UGT78D4 (UDP-glycosyltransferase 78D4), Arabidopsis thaliana

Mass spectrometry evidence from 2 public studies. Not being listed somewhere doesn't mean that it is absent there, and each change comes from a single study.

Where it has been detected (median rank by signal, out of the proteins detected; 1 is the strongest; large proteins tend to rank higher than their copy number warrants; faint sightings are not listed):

* whole plant [#6200 of 10000 (1 study)]

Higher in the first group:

* Cvi-0 vs Col-0, freshly harvested seeds, monosomal fraction, in seeds of Arabidopsis thaliana accession Cvi-0 vs seeds of Arabidopsis thaliana accession Col-0: quantified only in Cvi FH mono (n=3)
* Cvi-0 vs Col-0, imbibed seeds, polysomal fraction, in seeds of Arabidopsis thaliana accession Cvi-0 vs seeds of Arabidopsis thaliana accession Col-0: quantified only in Cvi IM poly (n=3)